# Rattus norvegicus 6-phosphofructo-2-kinase/fructose-2,6-bisphosphatase 1 (Pfkfb1)

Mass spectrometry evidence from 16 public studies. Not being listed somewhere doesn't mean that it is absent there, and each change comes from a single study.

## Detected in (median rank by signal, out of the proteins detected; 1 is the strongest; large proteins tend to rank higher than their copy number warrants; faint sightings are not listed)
• liver [rank 910 of 3300 (13 studies, middle half 880 to 1100)]
• primary hepatocytes [rank 860 of 2200 (1 study)]
• skeletal muscle [rank 790 of 1700 (1 study)]
• muscle [rank 780 of 1400 (1 study)]
• testis [rank 1500 of 3000 (2 studies, 1200 to 1800)]
• NR8383 cells [rank 2200 of 6000 (1 study)]
• neurointermediate lobe of pituitary [rank 4300 of 7000 (1 study)]

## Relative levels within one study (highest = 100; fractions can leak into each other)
• liver 100, skeletal muscle 86, testis 51, brain 16, down to spleen 7

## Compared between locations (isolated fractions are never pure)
• brain vs liver — Rattus norvegicus — quantified only in liver (n=3)
• kidney vs liver — Rattus norvegicus — quantified only in liver (n=3)
• liver vs brain — Rattus norvegicus — 5.2-fold higher (n=8, technical repeats)
• skeletal muscle vs liver, both fresh frozen — Rattus norvegicus — 2.9-fold higher (n=4)
• skeletal muscle vs heart — Rattus norvegicus — quantified only in muscle (n=8, technical repeats)